# Sus scrofa RCN2 Reticulocalbin 2

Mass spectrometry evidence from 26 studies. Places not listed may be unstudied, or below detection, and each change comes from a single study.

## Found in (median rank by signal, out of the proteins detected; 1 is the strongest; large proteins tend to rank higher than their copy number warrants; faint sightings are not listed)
- endometrium; #260 of 5100 (1 study)
- skeletal muscle; #130 of 780 (1 study)
- granulosa cells; #390 of 3700 (2 studies, 270 to 510)
- anterior pituitary cells; #610 of 6400 (1 study)
- articular cartilage; #200 of 520 (1 study)
- fermented sausage (Sus scrofa with Lactococcus lactis); #520 of 1900 (1 study)
- breast; #560 of 2200 (1 study)
- pancreatic ductal organoids; #1300 of 8300 (1 study)
- longissimus dorsi muscle; #1100 of 5100 (1 study)
- pancreas; #1300 of 6900 (1 study)
- lung lower lobe; #900 of 3200 (1 study)
- lung upper lobe; #920 of 2900 (1 study)
- skeletal muscle; #1100 of 3000 (1 study)
- vocal fold; #790 of 1600 (1 study)
- left atrium; #1500 of 5200 (1 study)
- right atrium; #1500 of 5200 (1 study)
- lung; #1400 of 4600 (1 study)
- right ventricle; #1600 of 5000 (1 study)
- lung; #1500 of 4200 (2 studies, 1200 to 1800)
- caudate nucleus; #1800 of 5100 (1 study)
- small intestine submucosa; #910 of 1300 (1 study)
- left ventricle; #1800 of 5000 (1 study)
- IPEC-J2 cells; #1200 of 2000 (1 study)
- IPEC-J2 cells (Sus scrofa with Salmonella enterica); #1200 of 2100 (1 study)
- oocytes; #1100 of 1700 (1 study)
- peripheral blood mononuclear cells; #1500 of 2800 (1 study)
- airway leukocytes; #1400 of 2400 (1 study)
- cerebral cortex; #2100 of 4600 (1 study)
- heart left ventricle; #1900 of 3500 (1 study)
- liver; #2400 of 5600 (1 study)
- stomach pylorus; #1800 of 3000 (1 study)
- jejunum; #2200 of 3500 (1 study)
- pituitary gland; #3200 of 6400 (1 study)